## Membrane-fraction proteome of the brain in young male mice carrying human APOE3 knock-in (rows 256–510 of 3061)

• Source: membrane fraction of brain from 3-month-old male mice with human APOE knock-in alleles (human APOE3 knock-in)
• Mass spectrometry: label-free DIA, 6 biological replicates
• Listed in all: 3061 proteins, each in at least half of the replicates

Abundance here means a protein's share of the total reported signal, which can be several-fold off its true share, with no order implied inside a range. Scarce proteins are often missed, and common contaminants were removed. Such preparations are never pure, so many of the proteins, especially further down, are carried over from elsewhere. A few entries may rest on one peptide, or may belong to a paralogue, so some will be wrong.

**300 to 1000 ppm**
Acetyl-CoA acetyltransferase, mitochondrial (Acat1) [Q8QZT1]: annotated in: mitochondrion; Cytosolic acyl coenzyme A thioester hydrolase (Acot7) [Q91V12]: annotated in: cytoplasm and cytosol; Actin-related protein 2 (Actr2) [P61161]: annotated in: cytoplasm and cytoskeleton; Disintegrin and metalloproteinase domain-containing protein 22 (Adam22) [Q9R1V6]: annotated in: cell membrane and cell projection; Disintegrin and metalloproteinase domain-containing protein 23 (Adam23) [Q9R1V7]: annotated in: cell membrane and secreted; Alpha-adducin (Add1) [Q9QYC0]: annotated in: cytoplasm and cytoskeleton; Beta-adducin (Add2) [Q9QYB8]: annotated in: cytoplasm and cytoskeleton; S-adenosylhomocysteine hydrolase-like protein 1 (Ahcyl1) [Q80SW1]: annotated in: endoplasmic reticulum and cytoplasm; Adenylate kinase isoenzyme 1 (Ak1) [Q9R0Y5]: annotated in: cytoplasm; Albumin (Alb) [P07724]: annotated in: secreted; Succinate-semialdehyde dehydrogenase, mitochondrial (Aldh5a1) [Q8BWF0]: annotated in: mitochondrion; Fructose-bisphosphate aldolase C (Aldoc) [P05063]; Amphiphysin (Amph) [Q7TQF7]: annotated in: cytoplasmic vesicle and secretory vesicle; Annexin A5 (Anxa5) [P48036]; Annexin A6 (Anxa6) [P14824]: annotated in: cytoplasm and melanosome; AP-2 complex subunit sigma (Ap2s1) [P62743]: annotated in: cell membrane and membrane; MICOS complex subunit Mic26 (Apoo) [Q9DCZ4]: annotated in: mitochondrion and endoplasmic reticulum; ADP-ribosylation factor 3 (Arf3) [P61205]: annotated in: Golgi and cytoplasm; Rho GDP-dissociation inhibitor 1 (Arhgdia) [Q99PT1]: annotated in: cytoplasm; Actin-related protein 2/3 complex subunit 1A (Arpc1a) [Q9R0Q6]: annotated in: cytoplasm and cytoskeleton; Actin-related protein 2/3 complex subunit 5-like protein (Arpc5l) [Q9D898]: annotated in: cytoplasm and cytoskeleton.
Sodium/potassium-transporting ATPase subunit beta-3 (Atp1b3) [P97370]: annotated in: apical cell membrane and basolateral cell membrane; Sarcoplasmic/endoplasmic reticulum calcium ATPase 2 (Atp2a2) [O55143]: annotated in: endoplasmic reticulum and sarcoplasmic reticulum membrane; Plasma membrane calcium-transporting ATPase 4 (Atp2b4) [Q6Q477]: annotated in: membrane and cell projection; ATP synthase F(1) complex subunit epsilon, mitochondrial (Atp5f1e) [P56382]: annotated in: mitochondrion; ATP synthase peripheral stalk subunit F6, mitochondrial (Atp5pf) [P97450]: annotated in: mitochondrion; V-type proton ATPase subunit S1 (Atp6ap1) [Q9R1Q9]: annotated in: endoplasmic reticulum and cytoplasmic vesicle; V-type proton ATPase 16 kDa proteolipid subunit c (Atp6v0c) [P63082]: annotated in: cytoplasmic vesicle and clathrin-coated vesicle membrane; V-type proton ATPase subunit C 1 (Atp6v1c1) [Q9Z1G3]: annotated in: cytoplasmic vesicle and secretory vesicle; V-type proton ATPase subunit F (Atp6v1f) [Q9D1K2]: annotated in: cytoplasmic vesicle and secretory vesicle; V-type proton ATPase subunit G 2 (Atp6v1g2) [Q9WTT4]: annotated in: melanosome and cytoplasmic vesicle; V-type proton ATPase subunit H (Atp6v1h) [Q8BVE3]: annotated in: cytoplasmic vesicle and clathrin-coated vesicle membrane; BAR/IMD domain-containing adapter protein 2 (Baiap2) [Q8BKX1]: annotated in: cytoplasm and membrane; Brevican core protein (Bcan) [Q61361]: annotated in: secreted and extracellular space; Myc box-dependent-interacting protein 1 (Bin1) [O08539]: annotated in: nucleus and cytoplasm; Basigin (Bsg) [P18572]: annotated in: cell membrane and photoreceptor inner segment; Protein bassoon (Bsn) [O88737]: annotated in: cytoplasm and presynaptic active zone; Cell adhesion molecule 2 (Cadm2) [Q8BLQ9]: annotated in: cell membrane and synapse; Cell adhesion molecule 4 (Cadm4) [Q8R464]: annotated in: membrane; Calbindin (Calb1) [P12658]; Calreticulin (Calr) [P14211]: annotated in: endoplasmic reticulum and cytoplasm; Calcium/calmodulin-dependent protein kinase type II subunit delta (Camk2d) [Q6PHZ2]: annotated in: cell membrane and sarcolemma.
Calcium/calmodulin-dependent protein kinase type II subunit gamma (Camk2g) [Q923T9]: annotated in: sarcoplasmic reticulum membrane; Calnexin (Canx) [P35564]: annotated in: endoplasmic reticulum and mitochondrion; F-actin-capping protein subunit beta (Capzb) [P47757]: annotated in: cytoplasm and cytoskeleton; T-complex protein 1 subunit gamma (Cct3) [P80318]: annotated in: cytoplasm; Cell division control protein 42 homolog (Cdc42) [P60766]: annotated in: cell membrane and midbody; Cell cycle exit and neuronal differentiation protein 1 (Cend1) [Q9JKC6]: annotated in: membrane; Cofilin-1 (Cfl1) [P18760]: annotated in: nucleus and cytoplasm; Clathrin light chain A (Clta) [O08585]: annotated in: cytoplasmic vesicle membrane and membrane; Contactin-associated protein 1 (Cntnap1) [O54991]: annotated in: membrane and cell junction; Coronin-1A (Coro1a) [O89053]: annotated in: cytoplasm and cytoskeleton; Cytochrome c oxidase subunit 7A2, mitochondrial (Cox7a2) [P48771]: annotated in: mitochondrion; Complexin-1 (Cplx1) [P63040]: annotated in: cytoplasm and cytosol; Copine-2 (Cpne2) [P59108]: annotated in: cytoplasm and nucleus; Copine-6 (Cpne6) [Q9Z140]: annotated in: cytoplasm and cell membrane; Dihydropyrimidinase-related protein 1 (Crmp1) [P97427]: annotated in: cytoplasm and cytoskeleton; Cathepsin R (Ctsr) [Q9JIA9]: annotated in: lysosome; Cytoplasmic FMR1-interacting protein 2 (Cyfip2) [Q5SQX6]: annotated in: cytoplasm and nucleus; Drebrin (Dbn1) [Q9QXS6]: annotated in: cytoplasm and cell projection; Probable ATP-dependent RNA helicase DDX17 (Ddx17) [Q501J6]: annotated in: nucleus and nucleolus; Probable ATP-dependent RNA helicase DDX5 (Ddx5) [Q61656]: annotated in: nucleus and nucleolus; Disks large homolog 2 (Dlg2) [Q91XM9]: annotated in: cell membrane and postsynaptic density.
Disks large homolog 4 (Dlg4) [Q62108]: annotated in: cell membrane and postsynaptic density; Dynamin-2 (Dnm2) [P39054]: annotated in: cytoplasm and cytoskeleton; A-type potassium channel modulatory protein DPP6 (Dpp6) [Q9Z218]: annotated in: cell membrane; Cytoplasmic dynein 1 heavy chain 1 (Dync1h1) [Q9JHU4]: annotated in: cytoplasm and cytoskeleton; Dynein light chain 2, cytoplasmic (Dynll2) [Q9D0M5]: annotated in: cytoplasm and cytoskeleton; Elongation factor 1-alpha 1 (Eef1a1) [P10126]: annotated in: cytoplasm and nucleus; Gamma-enolase (Eno2) [P17183]: annotated in: cytoplasm and cell membrane; Band 4.1-like protein 1 (Epb41l1) [Q9Z2H5]: annotated in: cytoplasm and cytoskeleton; Band 4.1-like protein 3 (Epb41l3) [Q9WV92]: annotated in: cytoplasm and cytoskeleton; Electron transfer flavoprotein subunit beta (Etfb) [Q9DCW4]: annotated in: mitochondrion; Fumarate hydratase, mitochondrial (Fh) [P97807]: annotated in: mitochondrion and cytoplasm; Peptidyl-prolyl cis-trans isomerase FKBP1A (Fkbp1a) [P26883]: annotated in: cytoplasm and cytosol; Peptidyl-prolyl cis-trans isomerase FKBP2 (Fkbp2) [P45878]: annotated in: endoplasmic reticulum; RNA-binding protein FUS (Fus) [P56959]: annotated in: nucleus; Neuromodulin (Gap43) [P06837]: annotated in: cell membrane and cell projection; Glutamine amidotransferase-like class 1 domain-containing protein 3, mitochondrial (Gatd3) [Q9D172]: annotated in: mitochondrion; Ganglioside-induced differentiation-associated protein 1 (Gdap1) [O88741]: annotated in: mitochondrion and cytoplasm; Rab GDP dissociation inhibitor alpha (Gdi1) [P50396]: annotated in: cytoplasm and Golgi; Gap junction alpha-1 protein (Gja1) [P23242]: annotated in: cell membrane and cell junction; Glutaminase kidney isoform, mitochondrial (Gls) [D3Z7P3]: annotated in: mitochondrion and cytoplasm; Guanine nucleotide-binding protein G(q) subunit alpha (Gnaq) [P21279]: annotated in: cell membrane and Golgi.
Guanine nucleotide-binding protein G(z) subunit alpha (Gnaz) [O70443]: annotated in: membrane; Guanine nucleotide-binding protein G(I)/G(S)/G(O) subunit gamma-2 (Gng2) [P63213]: annotated in: cell membrane; Guanine nucleotide-binding protein G(I)/G(S)/G(O) subunit gamma-3 (Gng3) [P63216]: annotated in: cell membrane; Aspartate aminotransferase, cytoplasmic (Got1) [P05201]: annotated in: cytoplasm; Glycerol-3-phosphate dehydrogenase, mitochondrial (Gpd2) [Q64521]: annotated in: mitochondrion; Glutamate receptor 2 (Gria2) [P23819]: annotated in: cell membrane and postsynaptic cell membrane; Metabotropic glutamate receptor 3 (Grm3) [Q9QYS2]: annotated in: cell membrane; Histone H2B type 2-E (H2bc21) [Q64524]: annotated in: nucleus and chromosome; Trifunctional enzyme subunit alpha, mitochondrial (Hadha) [Q8BMS1]: annotated in: mitochondrion; Trifunctional enzyme subunit beta, mitochondrial (Hadhb) [Q99JY0]: annotated in: mitochondrion and endoplasmic reticulum; Hepatic and glial cell adhesion molecule (Hepacam) [Q640R3]: annotated in: cytoplasm and cell membrane; Heme oxygenase 2 (Hmox2) [O70252]: annotated in: microsome membrane and endoplasmic reticulum; Heterogeneous nuclear ribonucleoprotein D0 (Hnrnpd) [Q60668]: annotated in: nucleus and cytoplasm; Heterogeneous nuclear ribonucleoprotein U (Hnrnpu) [Q8VEK3]: annotated in: nucleus and chromosome; Heterochromatin protein 1-binding protein 3 (Hp1bp3) [Q3TEA8]: annotated in: nucleus and chromosome; Hippocalcin-like protein 1 (Hpcal1) [P62748]: annotated in: membrane; Hippocalcin-like protein 4 (Hpcal4) [Q8BGZ1]; Endoplasmin (Hsp90b1) [P08113]: annotated in: endoplasmic reticulum and sarcoplasmic reticulum lumen; Heat shock 70 kDa protein 12A (Hspa12a) [Q8K0U4]: annotated in: cytoplasm and nucleus; Heat shock-related 70 kDa protein 2 (Hspa2) [P17156]: annotated in: cytoplasm and cytoskeleton; Endoplasmic reticulum chaperone BiP (Hspa5) [P20029]: annotated in: endoplasmic reticulum and melanosome.
Isocitrate dehydrogenase [NAD] subunit gamma 1, mitochondrial (Idh3g) [P70404]: annotated in: mitochondrion; Immunoglobulin superfamily member 8 (Igsf8) [Q8R366]: annotated in: cell membrane; Inositol 1,4,5-trisphosphate-gated calcium channel ITPR1 (Itpr1) [P11881]: annotated in: endoplasmic reticulum and cytoplasmic vesicle; Potassium voltage-gated channel subfamily A member 1 (Kcna1) [P16388]: annotated in: cell membrane and cell projection; Uncharacterized protein KIAA1671 (Kiaa1671) [Q8BRV5]; GTPase KRas (Kras) [P32883]: annotated in: cell membrane and endomembrane system; L-lactate dehydrogenase A chain (Ldha) [P06151]: annotated in: cytoplasm; Mitochondrial proton/calcium exchanger protein (Letm1) [Q9Z2I0]: annotated in: mitochondrion; Leucine-rich glioma-inactivated protein 1 (Lgi1) [Q9JIA1]: annotated in: secreted and synapse; Lamin-B1 (Lmnb1) [P14733]: annotated in: nucleus; Limbic system-associated membrane protein (Lsamp) [Q8BLK3]: annotated in: cell membrane; Myristoylated alanine-rich C-kinase substrate (Marcks) [P26645]: annotated in: cell membrane and cytoplasm; Matrin-3 (Matr3) [Q8K310]: annotated in: nucleus; Glutathione S-transferase 3, mitochondrial (Mgst3) [Q9CPU4]: annotated in: mitochondrion; MAGUK p55 subfamily member 2 (Mpp2) [Q9WV34]: annotated in: cell projection and dendrite; ATP synthase F(0) complex subunit 8 (Mtatp8) [P03930]: annotated in: mitochondrion; Mitochondrial carrier homolog 2 (Mtch2) [Q791V5]: annotated in: mitochondrion; NADH-ubiquinone oxidoreductase chain 1 (Mtnd1) [P03888]: annotated in: mitochondrion; NADH-ubiquinone oxidoreductase chain 4 (Mtnd4) [P03911]: annotated in: mitochondrion; NADH-ubiquinone oxidoreductase chain 5 (Mtnd5) [P03921]: annotated in: mitochondrion; Myosin-10 (Myh10) [Q61879]: annotated in: cell projection and lamellipodium.
Myosin regulatory light chain 12B (Myl12b) [Q3THE2]; Myosin light polypeptide 6 (Myl6) [Q60605]; Unconventional myosin-Va (Myo5a) [Q99104]; Alpha-soluble NSF attachment protein (Napa) [Q9DB05]: annotated in: cell membrane; Gamma-soluble NSF attachment protein (Napg) [Q9CWZ7]: annotated in: membrane and Golgi; Neurocalcin-delta (Ncald) [Q91X97]; Protein NDRG2 (Ndrg2) [Q9QYG0]: annotated in: cytoplasm and perinuclear region; NADH dehydrogenase [ubiquinone] 1 alpha subcomplex subunit 1 (Ndufa1) [O35683]: annotated in: mitochondrion; NADH dehydrogenase [ubiquinone] 1 alpha subcomplex subunit 11 (Ndufa11) [Q9D8B4]: annotated in: mitochondrion; NADH dehydrogenase [ubiquinone] 1 alpha subcomplex subunit 6 (Ndufa6) [Q9CQZ5]: annotated in: mitochondrion; NADH dehydrogenase [ubiquinone] 1 beta subcomplex subunit 3 (Ndufb3) [Q9CQZ6]: annotated in: mitochondrion; NADH dehydrogenase [ubiquinone] 1 beta subcomplex subunit 9 (Ndufb9) [Q9CQJ8]: annotated in: mitochondrion; NADH dehydrogenase [ubiquinone] iron-sulfur protein 4, mitochondrial (Ndufs4) [Q9CXZ1]: annotated in: mitochondrion; NADH dehydrogenase [ubiquinone] iron-sulfur protein 6, mitochondrial (Ndufs6) [P52503]: annotated in: mitochondrion; NADH dehydrogenase [ubiquinone] iron-sulfur protein 8, mitochondrial (Ndufs8) [Q8K3J1]: annotated in: mitochondrion; NADH dehydrogenase [ubiquinone] flavoprotein 1, mitochondrial (Ndufv1) [Q91YT0]: annotated in: mitochondrion; Adaptin ear-binding coat-associated protein 1 (Necap1) [Q9CR95]: annotated in: cytoplasmic vesicle and clathrin-coated vesicle membrane; Neuronal growth regulator 1 (Negr1) [Q80Z24]: annotated in: cell membrane; Neurofascin (Nfasc) [Q810U3]: annotated in: cell membrane; Protein NipSnap homolog 1 (Nipsnap1) [O55125]: annotated in: mitochondrion; Protein NipSnap homolog 2 (Nipsnap2) [O55126]: annotated in: mitochondrion and cytoplasm.
Nucleoside diphosphate kinase A (Nme1) [P15532]: annotated in: cytoplasm and nucleus; Dynamin-like GTPase OPA1, mitochondrial (Opa1) [P58281]: annotated in: mitochondrion; Opalin (Opalin) [Q7M750]: annotated in: cell membrane; Succinyl-CoA:3-ketoacid coenzyme A transferase 1, mitochondrial (Oxct1) [Q9D0K2]: annotated in: mitochondrion; Protein kinase C and casein kinase substrate in neurons protein 1 (Pacsin1) [Q61644]: annotated in: cytoplasm and cell projection; Paralemmin-1 (Palm) [Q9Z0P4]: annotated in: cell membrane and cell projection; Pyruvate carboxylase, mitochondrial (Pc) [Q05920]: annotated in: mitochondrion; Protein disulfide-isomerase A3 (Pdia3) [P27773]: annotated in: endoplasmic reticulum and melanosome; Phosphatidylethanolamine-binding protein 1 (Pebp1) [P70296]: annotated in: cytoplasm; Profilin-2 (Pfn2) [Q9JJV2]: annotated in: cytoplasm and cytoskeleton; Phosphoglycerate mutase 1 (Pgam1) [Q9DBJ1]; Phosphoglycerate kinase 1 (Pgk1) [P09411]: annotated in: cytoplasm and cytosol; Membrane-associated progesterone receptor component 1 (Pgrmc1) [O55022]: annotated in: microsome membrane and endoplasmic reticulum; Plectin (Plec) [Q9QXS1]: annotated in: cytoplasm and cytoskeleton; Plasmolipin (Pllp) [Q9DCU2]: annotated in: membrane and cell membrane; Peptidyl-prolyl cis-trans isomerase B (Ppib) [P24369]: annotated in: endoplasmic reticulum and melanosome; Serine/threonine-protein phosphatase 2A 65 kDa regulatory subunit A alpha isoform (Ppp2r1a) [Q76MZ3]: annotated in: cytoplasm and nucleus; Peroxiredoxin-1 (Prdx1) [P35700]: annotated in: cytoplasm; Peroxiredoxin-2 (Prdx2) [Q61171]: annotated in: cytoplasm; Thioredoxin-dependent peroxide reductase, mitochondrial (Prdx3) [P20108]: annotated in: mitochondrion and cytoplasm; Peroxiredoxin-6 (Prdx6) [O08709]: annotated in: cytoplasm and lysosome.
cAMP-dependent protein kinase type II-beta regulatory subunit (Prkar2b) [P31324]: annotated in: cytoplasm and cell membrane; Protein kinase C beta type (Prkcb) [P68404]: annotated in: cytoplasm and nucleus; Protein kinase C gamma type (Prkcg) [P63318]: annotated in: cytoplasm and perinuclear region; Proline-rich transmembrane protein 2 (Prrt2) [E9PUL5]: annotated in: cell membrane and presynaptic cell membrane; PH and SEC7 domain-containing protein 1 (Psd) [Q5DTT2]: annotated in: cell membrane and cell projection; Receptor-type tyrosine-protein phosphatase zeta (Ptprz1) [B9EKR1]: annotated in: cell membrane and secreted; Ras-related protein Rab-11B (Rab11b) [P46638]: annotated in: recycling endosome membrane and cytoplasmic vesicle; Ras-related protein Rab-14 (Rab14) [Q91V41]: annotated in: recycling endosome and early endosome membrane; Ras-related protein Rab-2A (Rab2a) [P53994]: annotated in: endoplasmic reticulum and melanosome; Ras-related protein Rab-3C (Rab3c) [P62823]: annotated in: cell membrane; Ras-related protein Rab-5A (Rab5a) [Q9CQD1]: annotated in: cell membrane and early endosome membrane; Ras-related protein Rab-6B (Rab6b) [P61294]: annotated in: Golgi and endoplasmic reticulum; Ras-related protein Rab-7a (Rab7a) [P51150]: annotated in: cytoplasmic vesicle and phagosome membrane; Ras-related protein Ral-A (Rala) [P63321]: annotated in: cell membrane and cleavage furrow; Ras-related protein Rap-1A (Rap1a) [P62835]: annotated in: cell membrane and cell junction; Ras-related protein Rap-1b (Rap1b) [Q99JI6]: annotated in: cell membrane and cytoplasm; Ras-related protein Rap-2b (Rap2b) [P61226]: annotated in: recycling endosome membrane; Ras-related protein Rap-2c (Rap2c) [Q8BU31]: annotated in: cytoplasm and recycling endosome membrane; RNA-binding motif protein, X chromosome (Rbmx) [Q9WV02]: annotated in: nucleus; Radixin (Rdx) [P26043]: annotated in: cell membrane and cytoplasm; Transforming protein RhoA (Rhoa) [Q9QUI0]: annotated in: cell membrane and cytoplasm.
Rabphilin-3A (Rph3a) [P47708]: annotated in: cytoplasmic vesicle and secretory vesicle; Large ribosomal subunit protein eL13 (Rpl13) [P47963]: annotated in: cytoplasm; Large ribosomal subunit protein eL14 (Rpl14) [Q9CR57]: annotated in: cytoplasm; Large ribosomal subunit protein eL18 (Rpl18) [P35980]: annotated in: cytoplasm and cytosol; Large ribosomal subunit protein eL22 (Rpl22) [P67984]: annotated in: cytoplasm; Large ribosomal subunit protein uL15 (Rpl27a) [P14115]: annotated in: cytoplasm; Large ribosomal subunit protein eL6 (Rpl6) [P47911]: annotated in: cytoplasm and cytosol; Large ribosomal subunit protein uL30 (Rpl7) [P14148]: annotated in: cytoplasm; Large ribosomal subunit protein P1 (Rplp1) [P47955]; Large ribosomal subunit protein P2 (Rplp2) [P99027]; Small ribosomal subunit protein eS10 (Rps10) [P63325]: annotated in: cytoplasm and nucleus; Small ribosomal subunit protein uS9 (Rps16) [P14131]: annotated in: cytoplasm and nucleus; Small ribosomal subunit protein uS13 (Rps18) [P62270]: annotated in: cytoplasm; Small ribosomal subunit protein eS27 (Rps27) [Q6ZWU9]: annotated in: cytoplasm and nucleus; Small ribosomal subunit protein eS28 (Rps28) [P62858]: annotated in: cytoplasm and cytosol; Small ribosomal subunit protein eS7 (Rps7) [P62082]: annotated in: cytoplasm and cytoskeleton; Small ribosomal subunit protein uS2 (Rpsa) [P14206]: annotated in: cell membrane and cytoplasm; Sorting and assembly machinery component 50 homolog (Samm50) [Q8BGH2]: annotated in: mitochondrion and cytoplasm; Secretory carrier-associated membrane protein 5 (Scamp5) [Q9JKD3]: annotated in: cell membrane and Golgi; Septin-11 (Septin11) [Q8C1B7]: annotated in: cytoplasm and cytoskeleton; Septin-6 (Septin6) [Q9R1T4]: annotated in: cytoplasm and cytoskeleton.
Septin-8 (Septin8) [Q8CHH9]: annotated in: cytoplasm and cytoskeleton; Splicing factor, proline- and glutamine-rich (Sfpq) [Q8VIJ6]: annotated in: nucleus and cytoplasm; Sideroflexin-1 (Sfxn1) [Q99JR1]: annotated in: mitochondrion; Sideroflexin-5 (Sfxn5) [Q925N0]: annotated in: mitochondrion; Endophilin-A1 (Sh3gl2) [Q62420]: annotated in: cytoplasm and membrane; Tyrosine-protein phosphatase non-receptor type substrate 1 (Sirpa) [P97797]: annotated in: membrane; Solute carrier family 12 member 2 (Slc12a2) [P55012]: annotated in: basolateral cell membrane; Vesicular glutamate transporter 1 (Slc17a7) [Q3TXX4]: annotated in: cytoplasmic vesicle and secretory vesicle; Electrogenic aspartate/glutamate antiporter SLC25A13, mitochondrial (Slc25a13) [Q9QXX4]: annotated in: mitochondrion; Mitochondrial glutamate carrier 1 (Slc25a22) [Q9D6M3]: annotated in: mitochondrion; Solute carrier family 2, facilitated glucose transporter member 1 (Slc2a1) [P17809]: annotated in: cell membrane and photoreceptor inner segment; Solute carrier family 2, facilitated glucose transporter member 3 (Slc2a3) [P32037]: annotated in: cell membrane and perikaryon; Vesicular inhibitory amino acid transporter (Slc32a1) [O35633]: annotated in: cytoplasmic vesicle membrane and presynapse; Sodium/calcium exchanger 2 (Slc8a2) [Q8K596]: annotated in: cell membrane and basolateral cell membrane; Clathrin coat assembly protein AP180 (Snap91) [Q61548]: annotated in: cell membrane and membrane; Alpha-synuclein (Snca) [O55042]: annotated in: cytoplasm and membrane; Superoxide dismutase [Cu-Zn] (Sod1) [P08228]: annotated in: cytoplasm and nucleus; Syntaxin-12 (Stx12) [Q9ER00]: annotated in: endosome membrane and Golgi; Syntaxin-1A (Stx1a) [O35526]: annotated in: cytoplasmic vesicle and secretory vesicle; Succinate--CoA ligase [ADP-forming] subunit beta, mitochondrial (Sucla2) [Q9Z2I9]: annotated in: mitochondrion; Succinate--CoA ligase [ADP/GDP-forming] subunit alpha, mitochondrial (Suclg1) [Q9WUM5]: annotated in: mitochondrion.
Synaptic vesicle glycoprotein 2B (Sv2b) [Q8BG39]: annotated in: cytoplasmic vesicle and secretory vesicle; Ras/Rap GTPase-activating protein SynGAP (Syngap1) [F6SEU4]: annotated in: membrane and synapse; Synaptojanin-1 (Synj1) [Q8CHC4]: annotated in: cytoplasm and perinuclear region; Synaptopodin (Synpo) [Q8CC35]: annotated in: cytoplasm and cytoskeleton; Synaptotagmin-2 (Syt2) [P46097]: annotated in: cytoplasmic vesicle and secretory vesicle; Synaptotagmin-5 (Syt5) [Q9R0N5]: annotated in: cytoplasmic vesicle and secretory vesicle; Transmembrane protein 33 (Tmem33) [Q9CR67]: annotated in: endoplasmic reticulum and melanosome; Transmembrane protein 65 (Tmem65) [Q4VAE3]: annotated in: cell membrane and mitochondrion; Tropomodulin-2 (Tmod2) [Q9JKK7]: annotated in: cytoplasm and cytoskeleton; Mitochondrial import receptor subunit TOM70 (Tomm70) [Q9CZW5]: annotated in: mitochondrion; Triosephosphate isomerase (Tpi1) [P17751]: annotated in: cytoplasm; Tropomyosin alpha-1 chain (Tpm1) [P58771]: annotated in: cytoplasm and cytoskeleton; Tropomyosin alpha-3 chain (Tpm3) [P21107]: annotated in: cytoplasm and cytoskeleton; Protein tweety homolog 1 (Ttyh1) [Q9D3A9]: annotated in: cell membrane; Tubulin beta-2B chain (Tubb2b) [Q9CWF2]: annotated in: cytoplasm and cytoskeleton; Elongation factor Tu, mitochondrial (Tufm) [Q8BFR5]: annotated in: mitochondrion; Ubiquitin-conjugating enzyme E2 N (Ube2n) [P61089]: annotated in: nucleus and cytoplasm; Ubiquitin carboxyl-terminal hydrolase isozyme L1 (Uchl1) [Q9R0P9]: annotated in: cytoplasm and endoplasmic reticulum; Vesicle-associated membrane protein 1 (Vamp1) [Q62442]: annotated in: cytoplasmic vesicle and secretory vesicle; Vesicle-associated membrane protein-associated protein A (Vapa) [Q9WV55]: annotated in: endoplasmic reticulum and cell membrane; Vesicle-associated membrane protein-associated protein B (Vapb) [Q9QY76]: annotated in: endoplasmic reticulum.
WD repeat-containing protein 1 (Wdr1) [O88342]: annotated in: cytoplasm and cytoskeleton; 14-3-3 protein beta/alpha (Ywhab) [Q9CQV8]: annotated in: cytoplasm and melanosome; 14-3-3 protein eta (Ywhah) [P68510]: annotated in: cytoplasm.